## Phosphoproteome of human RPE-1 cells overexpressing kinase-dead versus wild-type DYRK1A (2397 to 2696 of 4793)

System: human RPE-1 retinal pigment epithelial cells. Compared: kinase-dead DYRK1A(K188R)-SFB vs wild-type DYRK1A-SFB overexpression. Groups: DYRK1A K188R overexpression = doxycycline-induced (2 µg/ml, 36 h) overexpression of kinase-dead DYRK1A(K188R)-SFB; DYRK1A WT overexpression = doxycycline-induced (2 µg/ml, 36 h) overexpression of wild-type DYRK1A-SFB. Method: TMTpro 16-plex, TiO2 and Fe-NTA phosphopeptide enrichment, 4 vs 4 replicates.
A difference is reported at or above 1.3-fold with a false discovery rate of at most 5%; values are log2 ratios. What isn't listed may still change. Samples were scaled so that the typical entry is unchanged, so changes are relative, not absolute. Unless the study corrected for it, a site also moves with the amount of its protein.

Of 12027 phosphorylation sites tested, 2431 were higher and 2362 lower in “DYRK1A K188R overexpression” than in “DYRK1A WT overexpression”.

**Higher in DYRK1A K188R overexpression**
HIRIP3 S199 (HIRA-interacting protein 3) [Q9BW71]; +0.9
SP4 S770 (Transcription factor Sp4) [Q02446]; +0.9
MARK3 S434 (MAP/microtubule affinity-regulating kinase 3) [A0A0A0MSZ1]; +0.9
PHIP S674 (PH-interacting protein) [Q8WWQ0]; +0.9
LRRFIP1 S116 (Leucine-rich repeat flightless-interacting protein 1) [Q32MZ4]; +0.9
KLF16 S108 (Krueppel-like factor 16) [Q9BXK1]; +0.9
CUL4B T85 (Cullin-4B) [Q13620]; +0.9
RNF34 S254 (E3 ubiquitin-protein ligase RNF34) [Q969K3]; +0.9
MYO9B S1992 (Unconventional myosin-IXb) [Q13459]; +0.9
NIPBL S306 (Nipped-B-like protein) [Q6KC79]; +0.9
SUSD5 S105 (Sushi domain-containing protein 5) [O60279]; +0.9
ZNF638 S1667 (Zinc finger protein 638) [Q14966]; +0.9
SUGP2 S114 (SURP and G-patch domain-containing protein 2) [Q8IX01]; +0.9
MASTL S370 (Serine/threonine-protein kinase greatwall) [Q96GX5]; +0.9
TLK2 S94 (Serine/threonine-protein kinase tousled-like 2) [Q86UE8]; +0.9
PCM1 S68 (Pericentriolar material 1 protein) [Q15154]; +0.9
FBF1 S142 (Fas-binding factor 1) [Q8TES7]; +0.9
MED1 T1215 (Mediator of RNA polymerase II transcription subunit 1) [Q15648]; +0.9
ILF3 T592 (Interleukin enhancer-binding factor 3) [Q12906]; +0.9
PRC1 T616 (Protein regulator of cytokinesis 1) [O43663]; +0.9
RB1 T826 (Retinoblastoma-associated protein) [P06400]; +0.9
MSH3 S33 (DNA mismatch repair protein Msh3) [P20585]; +0.9
AKIRIN2 S18 (Akirin-2) [Q53H80]; +0.9
AKAP12 S514 (A-kinase anchor protein 12) [Q02952]; +0.9
SPAG9 T418 (C-Jun-amino-terminal kinase-interacting protein 4) [O60271]; +0.9
RAD54L2 S674 (Helicase ARIP4) [Q9Y4B4]; +0.9
SP100 S476 (Nuclear autoantigen Sp-100) [P23497]; +0.9
ANLN S658 (Anillin) [Q9NQW6]; +0.9
EIF2AK2 S83 (Interferon-induced, double-stranded RNA-activated protein kinase) [P19525]; +0.9
CIT S1939 (Citron Rho-interacting kinase) [O14578]; +0.9
ZNF185 S519 (Zinc finger protein 185) [O15231]; +0.9
H2AX S140 (Histone H2AX) [P16104]; +0.9
RMI1 S284 (RecQ-mediated genome instability protein 1) [Q9H9A7]; +0.9
MAGI3 S595 (Membrane-associated guanylate kinase, WW and PDZ domain-containing protein 3) [Q5TCQ9]; +0.9
CDAN1 S285 (Codanin-1) [Q8IWY9]; +0.9
QSER1 S615 (Glutamine and serine-rich protein 1) [Q2KHR3]; +0.9
PLEKHA6 S842 (Pleckstrin homology domain-containing family A member 6) [Q9Y2H5]; +0.9
MCMBP S154 (Mini-chromosome maintenance complex-binding protein) [Q9BTE3]; +0.9
NIPBL S280 (Nipped-B-like protein) [Q6KC79]; +0.9
ZNF576 S23 (Zinc finger protein 576) [Q9H609]; +0.9
RRP1B S736 (Ribosomal RNA processing protein 1 homolog B) [Q14684]; +0.9
GZF1 S613 (GDNF-inducible zinc finger protein 1) [Q9H116]; +0.9
RIN1 S292 (Ras and Rab interactor 1) [Q13671]; +0.9
KIF15 S1141 (Kinesin-like protein KIF15) [Q9NS87]; +0.9
ARHGEF16 S227 and/or S230 (Rho guanine nucleotide exchange factor 16) [Q5VV41]; +0.9
TRIP11 S486 (Thyroid receptor-interacting protein 11) [Q15643]; +0.9
CDC42EP4 S292 (Cdc42 effector protein 4) [Q9H3Q1]; +0.9
TCEAL3 S125 (Transcription elongation factor A protein-like 3) [Q969E4]; +0.9
PDCD4 S76 (Programmed cell death protein 4) [Q53EL6]; +0.9
SAMD1 S161 (Sterile alpha motif domain-containing protein 1) [Q6SPF0]; +0.9
CCDC9 S202 (Coiled-coil domain-containing protein 9) [Q9Y3X0]; +0.9
ENTHD2 S401 (AP-4 complex accessory subunit tepsin) [A0A1B0GV70]; +0.9
BCL9L S1010 (B-cell CLL/lymphoma 9-like protein) [Q86UU0]; +0.9
MCM7 S500 (DNA replication licensing factor MCM7) [P33993]; +0.9
GPNMB S542 (Transmembrane glycoprotein NMB) [Q14956]; +0.9
ZDHHC23 S252 (Palmitoyltransferase) [Q8IYP9]; +0.9
ZFC3H1 S809 (Zinc finger C3H1 domain-containing protein) [O60293]; +0.9
RECQL5 T839 (ATP-dependent DNA helicase Q5) [O94762]; +0.9
KMT2A S532 (Histone-lysine N-methyltransferase 2A) [Q03164]; +0.9
POU2F1 S448 (POU domain protein) [P14859]; +0.9
SMTN T360 (Smoothelin) [P53814]; +0.9
OSBPL3 S425 (Oxysterol-binding protein-related protein 3) [Q9H4L5]; +0.9
KIF23 T927 (Kinesin-like protein) [Q02241]; +0.9
RRP12 T88 (RRP12-like protein) [Q5JTH9]; +0.9
FLNC S2624 (Filamin-C) [Q14315]; +0.9
ALG9 S13 (Alpha-1,2-mannosyltransferase ALG9) [Q9H6U8]; +0.9
MAP4 T864 (Microtubule-associated protein) [P27816]; +0.9
ZZZ3 S113 (ZZ-type zinc finger-containing protein 3) [Q8IYH5]; +0.9
NFATC2IP S314 (NFATC2-interacting protein) [Q8NCF5]; +0.9
MKI67 S2708 (Proliferation marker protein Ki-67) [P46013]; +0.9
NCAPH2 S208 (Condensin-2 complex subunit H2) [Q6IBW4]; +0.9
YEATS2 S627 (YEATS domain-containing protein 2) [Q9ULM3]; +0.9
LEMD3 S331 (Inner nuclear membrane protein Man1) [Q9Y2U8]; +0.9
GLI2 S824 (Zinc finger protein GLI2) [P10070]; +0.9
TRIP12 S991 (E3 ubiquitin-protein ligase TRIP12) [Q14669]; +0.9
PALB2 S660 (Partner and localizer of BRCA2) [Q86YC2]; +0.9
RBBP7 T143 (Histone-binding protein RBBP7) [Q16576]; +0.9
RFXAP S202 (Regulatory factor X-associated protein) [O00287]; +0.9
DESI1 S25 (Desumoylating isopeptidase 1) [Q6ICB0]; +0.9
ZMYM3 T826 (Zinc finger MYM-type protein 3) [Q14202]; +0.9
JUN S58 (Transcription factor Jun) [P05412]; +0.9
UTP14A T567 (U3 small nucleolar RNA-associated protein 14 homolog A) [Q9BVJ6]; +0.9
NONO T450 (Non-POU domain-containing octamer-binding protein) [Q15233]; +0.9
AKAP11 T981 (A-kinase anchor protein 11) [Q9UKA4]; +0.9
ZCCHC8 S500 (Zinc finger CCHC domain-containing protein 8) [Q6NZY4]; +0.9
CLASP2 S359 and/or S364 (CLIP-associating protein 2) [O75122]; +0.9
SFPQ T687 (Splicing factor, proline- and glutamine-rich) [P23246]; +0.9
RIF1 S1403 (Telomere-associated protein RIF1) [Q5UIP0]; +0.9
PCNT S2177 (Pericentrin) [O95613]; +0.9
ZNF638 S299 (Zinc finger protein 638) [Q14966]; +0.9
MAP7D1 S534 (MAP7 domain-containing protein 1) [Q3KQU3]; +0.9
PKN1 T202 (Serine/threonine-protein kinase N1) [Q16512]; +0.9
ANKRD12 S149 (Ankyrin repeat domain-containing protein 12) [Q6UB98]; +0.9
BCR S356 (Breakpoint cluster region protein) [P11274]; +0.9
PAK1IP1 S320 (p21-activated protein kinase-interacting protein 1) [Q9NWT1]; +0.9
NUP98 S608 (Nuclear pore complex protein Nup98-Nup96) [P52948]; +0.9
ETV5 S248 (ETS translocation variant 5) [P41161]; +0.9
KIF4A S810 (Chromosome-associated kinesin KIF4A) [O95239]; +0.9
SMC1A S956 (Structural maintenance of chromosomes protein 1A) [Q14683]; +0.9
WIZ S983 (Protein Wiz) [O95785]; +0.9
UBXN4 S456 (UBX domain-containing protein 4) [Q92575]; +0.9
SMC5 S12 (Structural maintenance of chromosomes protein 5) [Q8IY18]; +0.9
TMUB1 S73 (Transmembrane and ubiquitin-like domain-containing protein 1) [Q9BVT8]; +0.9
MAPK1IP1L S6 (MAPK-interacting and spindle-stabilizing protein-like) [Q8NDC0]; +0.9
FOSL1 T267 (Fos-related antigen 1) [P15407]; +0.9
IRS1 S330 (Insulin receptor substrate 1) [P35568]; +0.9
SLBP S20 (Histone RNA hairpin-binding protein) [Q14493]; +0.9
ZC3H13 S64 (Zinc finger CCCH domain-containing protein 13) [Q5T200]; +0.9
KLF10 S249 (Krueppel-like factor 10) [Q13118]; +0.9
NUMA1 S1831 (Nuclear mitotic apparatus protein 1) [A0A087WY61]; +0.9
XRCC6 T455 (X-ray repair cross-complementing protein 6) [P12956]; +0.9
CLASP2 S459 (CLIP-associating protein 2) [O75122]; +0.9
AKAP11 S1240 (A-kinase anchor protein 11) [Q9UKA4]; +0.9
ATN1 S112 (Atrophin-1) [P54259]; +0.9
NOLC1 S686 (Nucleolar and coiled-body phosphoprotein 1) [Q14978]; +0.9
TJP2 S978 (Tight junction protein ZO-2) [Q9UDY2]; +0.9
KIAA1143 S142 (Uncharacterized protein KIAA1143) [Q96AT1]; +0.9
MACIR S167 (Macrophage immunometabolism regulator) [Q96GV9]; +0.9
NUP205 S1939 (Nuclear pore complex protein Nup205) [Q92621]; +0.9
GLI3 S664 (Transcriptional activator GLI3) [P10071]; +0.9
KIF23 T382 (Kinesin-like protein) [Q02241]; +0.9
GOSR1 S141 (Golgi SNAP receptor complex member 1) [O95249]; +0.9
CLCC1 S532 (Chloride channel CLIC-like protein 1) [Q96S66]; +0.9
GPATCH2 S54 (G patch domain-containing protein 2) [Q9NW75]; +0.9
CCP110 S366 (Centriolar coiled-coil protein of 110 kDa) [O43303]; +0.9
INO80B S63 (INO80 complex subunit B) [Q9C086]; +0.9
LRRC41 S276 (Leucine-rich repeat-containing protein 41) [Q15345]; +0.9
GPRIN1 S75 (G protein-regulated inducer of neurite outgrowth 1) [Q7Z2K8]; +0.9
PBRM1 S39 (Protein polybromo-1) [Q86U86]; +0.9
MRE11 S602 (Double-strand break repair protein MRE11) [P49959]; +0.9
FAM207A T34 (Protein FAM207A) [C9JJU7]; +0.9
AJUBA S79 (LIM domain-containing protein ajuba) [Q96IF1]; +0.9
ARHGEF11 S1049 (Rho guanine nucleotide exchange factor 11) [O15085]; +0.9
MLLT4 S175 (Afadin) [A8MQ02]; +0.9
PLEKHA2 S349 (Pleckstrin homology domain-containing family A member 2) [Q9HB19]; +0.9
LZTS2 S102 (Leucine zipper putative tumor suppressor 2) [Q9BRK4]; +0.9
PHF8 S804 (Histone lysine demethylase PHF8) [Q9UPP1]; +0.9
TOPORS S194 (E3 ubiquitin-protein ligase Topors) [Q9NS56]; +0.9
AHNAK S5864 (Neuroblast differentiation-associated protein AHNAK) [Q09666]; +0.9
OSBPL3 S11 (Oxysterol-binding protein-related protein 3) [Q9H4L5]; +0.9
KIF2C S166 (Kinesin-like protein KIF2C) [Q99661]; +0.9
TRAPPC2B S119 (Trafficking protein particle complex subunit 2B) [P0DI82]; +0.9
TAGLN S186 (Transgelin) [Q01995]; +0.9
AHNAK S135 (Neuroblast differentiation-associated protein AHNAK) [Q09666]; +0.9
ARHGAP29 S499 (Rho GTPase-activating protein 29) [Q52LW3]; +0.9
HTATSF1 S387 (17S U2 SnRNP complex component HTATSF1) [O43719]; +0.9
CEP128 S1008 (Centrosomal protein of 128 kDa) [Q6ZU80]; +0.9
RIF1 S1688 (Telomere-associated protein RIF1) [Q5UIP0]; +0.9
SYNM S584 (Synemin) [O15061]; +0.9
SRSF2 S101 (Serine/arginine-rich splicing factor 2) [Q01130]; +0.8

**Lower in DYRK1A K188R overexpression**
BLTP1 S1312 (Bridge-like lipid transfer protein family member 1) [Q2LD37]; -0.8
RMDN3 S46 (Regulator of microtubule dynamics protein 3) [Q96TC7]; -0.8
RRN3 S649 (RNA polymerase I-specific transcription initiation factor RRN3) [Q9NYV6]; -0.8
TNKS1BP1 S672 (182 kDa tankyrase-1-binding protein) [Q9C0C2]; -0.8
EIF3H S14 (Eukaryotic translation initiation factor 3 subunit H) [A0A087WZK9]; -0.8
GMIP S437 (GEM-interacting protein) [Q9P107]; -0.8
LIMCH1 S192 (LIM and calponin homology domains-containing protein 1) [Q9UPQ0]; -0.8
ITGA3 T1048 (Integrin alpha-3) [P26006]; -0.8
VPS33B S613 (Vacuolar protein sorting-associated protein 33B) [Q9H267]; -0.8
AIFM1 S266 (Apoptosis-inducing factor 1, mitochondrial) [O95831]; -0.8
SLC12A6 S1032 (Solute carrier family 12 member 6) [Q9UHW9]; -0.8
HIGD1A S8 (HIG1 domain family member 1A, mitochondrial) [Q9Y241]; -0.8
CPSF6 T407 (Cleavage and polyadenylation specificity factor subunit 6) [Q16630]; -0.8
HECTD4 T2077 (Probable E3 ubiquitin-protein ligase HECTD4) [Q9Y4D8]; -0.8
HELZ T1163 (Probable helicase with zinc finger domain) [P42694]; -0.8
CYCS S48 (Cytochrome c) [P99999]; -0.8
GPR176 S358 (G-protein coupled receptor 176) [Q14439]; -0.8
CLIP2 S202 (CAP-Gly domain-containing linker protein 2) [Q9UDT6]; -0.8
UBR5 T1306 (E3 ubiquitin-protein ligase UBR5) [O95071]; -0.8
HIVEP1 S667 and/or S670 (Zinc finger protein 40) [F5H212]; -0.8
CASKIN2 S697 (Caskin-2) [Q8WXE0]; -0.7
GMIP S441 (GEM-interacting protein) [Q9P107]; -0.7
UBE2J1 S251 (Ubiquitin-conjugating enzyme E2 J1) [Q9Y385]; -0.7
ZDHHC8 S526 (Palmitoyltransferase ZDHHC8) [Q9ULC8]; -0.7
PER1 S815 (Period circadian protein homolog 1) [O15534]; -0.7
KCNMA1 S736 [H0Y5Z6]; -0.7
TNS2 S825 (Tensin-2) [Q63HR2]; -0.7
MTMR2 S631 (Phosphatidylinositol-3,5-bisphosphate 3-phosphatase MTMR2) [Q13614]; -0.7
EYA4 S361 (Eyes absent homolog) [O95677]; -0.7
MYO18A S1998 (Unconventional myosin-XVIIIa) [Q92614]; -0.7
MYO18A S2005 (Unconventional myosin-XVIIIa) [Q92614]; -0.7
RTN3 S243 (Reticulon-3) [O95197]; -0.7
RHBDF2 S129 (Inactive rhomboid protein 2) [Q6PJF5]; -0.7
PHB2 S267 (Prohibitin-2) [Q99623]; -0.7
KRT18 S15 (Keratin, type I cytoskeletal 18) [P05783]; -0.7
SPRED2 S206 (Sprouty-related, EVH1 domain-containing protein 2) [Q7Z698]; -0.7
GOLGB1 S3016 (Golgin subfamily B member 1) [Q14789]; -0.7
HIVEP1 S2598 (Zinc finger protein 40) [F5H212]; -0.7
KHSRP S480 (Far upstream element-binding protein 2) [Q92945]; -0.7
SUGP2 S277 (SURP and G-patch domain-containing protein 2) [Q8IX01]; -0.7
EIF2AK3 S715 (Eukaryotic translation initiation factor 2-alpha kinase 3) [Q9NZJ5]; -0.7
WBP11 S237 (WW domain-binding protein 11) [Q9Y2W2]; -0.7
SRRM2 S1557 (Serine/arginine repetitive matrix protein 2) [Q9UQ35]; -0.7
RBM10 S89 (RNA-binding protein 10) [P98175]; -0.7
CCPG1 S186 (Cell cycle progression protein 1) [Q9ULG6]; -0.7
MBLAC1 S61 (Metallo-beta-lactamase domain-containing protein 1) [A4D2B0]; -0.7
KSR1 T404 (Kinase suppressor of Ras 1) [Q8IVT5]; -0.7
FOXK1 S445 (Forkhead box protein K1) [P85037]; -0.7
PDZRN3 S848 (E3 ubiquitin-protein ligase PDZRN3) [Q9UPQ7]; -0.7
NPAT S102 (Protein NPAT) [Q14207]; -0.7
NSUN4 S206 (5-cytosine rRNA methyltransferase NSUN4) [Q96CB9]; -0.7
ATXN2L S559 (Ataxin-2-like protein) [Q8WWM7]; -0.7
FASN S63 (Fatty acid synthase) [P49327]; -0.7
TNKS1BP1 S494 (182 kDa tankyrase-1-binding protein) [Q9C0C2]; -0.7
UGP2 S13 (UTP--glucose-1-phosphate uridylyltransferase) [Q16851]; -0.7
PGRMC2 S104 (Membrane-associated progesterone receptor component 2) [O15173]; -0.7
MAP1A S2106 (Microtubule-associated protein 1A) [P78559]; -0.7
KSR1 T425 (Kinase suppressor of Ras 1) [Q8IVT5]; -0.7
ABCC1 S919 (Multidrug resistance-associated protein 1) [P33527]; -0.7
BAG3 S173 (BAG family molecular chaperone regulator 3) [O95817]; -0.7
TNS3 S944 (Tensin-3) [Q68CZ2]; -0.7
LCA5 S686 (Lebercilin) [Q86VQ0]; -0.7
KIDINS220 S918 (Kinase D-interacting substrate of 220 kDa) [Q9ULH0]; -0.7
SARM1 S54 (NAD(+) hydrolase SARM1) [Q6SZW1]; -0.7
ARHGAP6 S667 and/or S673 (Rho GTPase-activating protein 6) [O43182]; -0.7
THOC2 S1393 (THO complex subunit 2) [Q8NI27]; -0.7
STRN4 S342 (Striatin-4) [Q9NRL3]; -0.7
ZMYM2 T1376 (Zinc finger MYM-type protein 2) [Q9UBW7]; -0.7
DBN1 S142 (Drebrin) [Q16643]; -0.7
SIX4 S44 (Homeobox protein SIX4) [Q9UIU6]; -0.7
DDRGK1 S30 (DDRGK domain-containing protein 1) [Q96HY6]; -0.7
YEATS2 S367 (YEATS domain-containing protein 2) [Q9ULM3]; -0.7
CBX2 T84 and/or S90 (Chromobox protein homolog 2) [Q14781]; -0.7
LIMA1 S609 (LIM domain and actin-binding protein 1) [Q9UHB6]; -0.7
RAB12 S21 (Ras-related protein Rab-12) [Q6IQ22]; -0.7
AFAP1 S679 (Actin filament-associated protein 1) [Q8N556]; -0.7
ZBTB20 T305 (Zinc finger and BTB domain-containing protein 20) [Q9HC78]; -0.7
CTNND1 T869 (Catenin delta-1) [O60716]; -0.7
CRIM1 Y1033 (Cysteine-rich motor neuron 1 protein) [Q9NZV1]; -0.7
SRF S224 (Serum response factor) [P11831]; -0.7
SMAD3 T132 (Mothers against decapentaplegic homolog 3) [P84022]; -0.7
RPLP2 S74 (Large ribosomal subunit protein P2) [P05387]; -0.7
PLCD3 S496 (1-phosphatidylinositol 4,5-bisphosphate phosphodiesterase delta-3) [Q8N3E9]; -0.7
LARP1B S363 (La-related protein 1B) [Q659C4]; -0.7
CTXN1 Y79 (Cortexin-1) [P60606]; -0.7
CCNY S326 (Cyclin-Y) [Q8ND76]; -0.7
KIAA1671 S1312 (Uncharacterized protein KIAA1671) [Q9BY89]; -0.7
TBC1D10A S500 (TBC1 domain family member 10A) [Q9BXI6]; -0.7
SLC4A7 S1176 (Sodium bicarbonate cotransporter 3) [Q9Y6M7]; -0.7
NBAS S473 (NBAS subunit of NRZ tethering complex) [A2RRP1]; -0.7
TGFB1I1 S166 (Transforming growth factor beta-1-induced transcript 1 protein) [O43294]; -0.7
PLEC S4384 and/or S4385 (Plectin) [Q15149]; -0.7
RAB11FIP5 S280 (Rab11 family-interacting protein 5) [Q9BXF6]; -0.7
ACIN1 S657 (Apoptotic chromatin condensation inducer in the nucleus) [Q9UKV3]; -0.7
PRKDC T2609 (DNA-dependent protein kinase catalytic subunit) [P78527]; -0.7
STX7 S75 (Syntaxin-7) [O15400]; -0.7
STX7 S129 (Syntaxin-7) [O15400]; -0.7
SRPK2 S497 (SRSF protein kinase 2) [P78362]; -0.7
SLC23A2 T649 (Solute carrier family 23 member 2) [Q9UGH3]; -0.7
VCL S272 (Vinculin) [P18206]; -0.7
EVI5 S776 and/or S778 (Ecotropic viral integration site 5 protein homolog) [O60447]; -0.7
RBM14 T206 (RNA-binding protein 14) [Q96PK6]; -0.7
MSL3 S400 (Male-specific lethal 3 homolog) [Q8N5Y2]; -0.7
PTPRK S856 (Receptor-type tyrosine-protein phosphatase kappa) [Q15262]; -0.7
VASP S314 (Vasodilator-stimulated phosphoprotein) [P50552]; -0.7
CTNNA1 S295 (Catenin alpha-1) [P35221]; -0.7
ABLIM1 S113 (Actin-binding LIM protein 1) [J3QSX6]; -0.7
TTC7A T693 (Tetratricopeptide repeat protein 7A) [Q9ULT0]; -0.7
HLA-B S352 (HLA class I histocompatibility antigen, B alpha chain) [P01889]; -0.7
CHIC1 S77 (Cysteine-rich hydrophobic domain-containing protein 1) [Q5VXU3]; -0.7
ILF2 S68 (Interleukin enhancer-binding factor 2) [Q12905]; -0.7
SNTB1 S389 (Beta-1-syntrophin) [Q13884]; -0.7
RBBP7 S354 (Histone-binding protein RBBP7) [Q16576]; -0.7
MDN1 S4538 (Midasin) [Q9NU22]; -0.7
CPEB3 S192 (Cytoplasmic polyadenylation element-binding protein 3) [Q8NE35]; -0.7
FAS S243 (Tumor necrosis factor receptor superfamily member 6) [P25445]; -0.7
SPTAN1 S1323 (Spectrin alpha chain, non-erythrocytic 1) [Q13813]; -0.7
NUFIP2 S112 (FMR1-interacting protein NUFIP2) [Q7Z417]; -0.7
CBX2 S88 (Chromobox protein homolog 2) [Q14781]; -0.7
ARHGAP39 S604 (Rho GTPase-activating protein 39) [Q9C0H5]; -0.7
DLG1 S575 (Disks large homolog 1) [Q12959]; -0.7
DCUN1D3 S168 (DCN1-like protein 3) [Q8IWE4]; -0.7
TMBIM1 S81 (Protein lifeguard 3) [Q969X1]; -0.7
TPM1 S87 (Tropomyosin alpha-1 chain) [P09493]; -0.7
PAWR S233 (PRKC apoptosis WT1 regulator protein) [Q96IZ0]; -0.7
ACTN4 T844 (Alpha-actinin-4) [O43707]; -0.7
RB1CC1 S624 (RB1-inducible coiled-coil protein 1) [Q8TDY2]; -0.7
ATP2A2 S663 (Sarcoplasmic/endoplasmic reticulum calcium ATPase 2) [P16615]; -0.7
HUWE1 S2888 (E3 ubiquitin-protein ligase HUWE1) [Q7Z6Z7]; -0.7
TPRN S418 (Taperin) [Q4KMQ1]; -0.7
TRPS1 S1081 (Zinc finger transcription factor Trps1) [Q9UHF7]; -0.7
MYO18A S2007 (Unconventional myosin-XVIIIa) [Q92614]; -0.7
DDA1 S95 (DET1- and DDB1-associated protein 1) [Q9BW61]; -0.7
STK24 T184 (Serine/threonine-protein kinase 25) [Q9Y6E0]; -0.7
RFFL S226 (E3 ubiquitin-protein ligase rififylin) [Q8WZ73]; -0.7
PHF12 T671 (PHD finger protein 12) [Q96QT6]; -0.7
CEP170B S989 (Centrosomal protein of 170 kDa protein B) [J3KQR7]; -0.7
TNS1 S881 (Tensin-1) [Q9HBL0]; -0.7
ELL2 S305 (RNA polymerase II elongation factor ELL2) [O00472]; -0.7
EPB41L3 S460 (Band 4.1-like protein 3) [Q9Y2J2]; -0.7
ENGASE S66 (Cytosolic endo-beta-N-acetylglucosaminidase) [Q8NFI3]; -0.7
TCF20 T1671 (Transcription factor 20) [Q9UGU0]; -0.7
UGT2A3 T429 (UDP-glucuronosyltransferase 2A3) [Q6UWM9]; -0.7
IRS2 S731 (Insulin receptor substrate 2) [Q9Y4H2]; -0.7
ATP10A S466 (Phospholipid-transporting ATPase) [G3V261]; -0.7
BCKDK S31 ([3-methyl-2-oxobutanoate dehydrogenase [lipoamide]] kinase, mitochondrial) [O14874]; -0.7
TCEA1 S114 (Transcription elongation factor A protein 1) [A0A1W2PRL9]; -0.7
HIVEP3 S2354 (Transcription factor HIVEP3) [Q5T1R4]; -0.7
USP42 S754 (Ubiquitin carboxyl-terminal hydrolase 42) [Q9H9J4]; -0.7
LMO7 S1493 (LIM domain only protein 7) [Q8WWI1]; -0.7